# ESF1 homolog (esf1), Danio rerio [B8JKQ1]

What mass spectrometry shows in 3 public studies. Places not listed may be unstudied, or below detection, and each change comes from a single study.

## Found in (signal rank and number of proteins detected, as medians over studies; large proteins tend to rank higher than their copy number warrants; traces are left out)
liver | rank 2400 of 5200 (1 study)
larval trunk | rank 2900 of 5700 (1 study)
PAC2 cells | rank 3100 of 6400 (1 study)

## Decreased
day 14 (stationary phase) vs day 8 (exponential phase), in zebrafish PAC2 embryonic cell line cultured cells: 1.8-fold (n=4)
day 28 (late stationary phase) vs day 4 (early exponential phase), in zebrafish PAC2 embryonic cell line cultured cells: 2-fold (n=3)
day 18 (early stationary phase) vs day 7 (mid-exponential phase), in zebrafish PAC2 embryonic cell line cultured cells: 1.7-fold (n=3)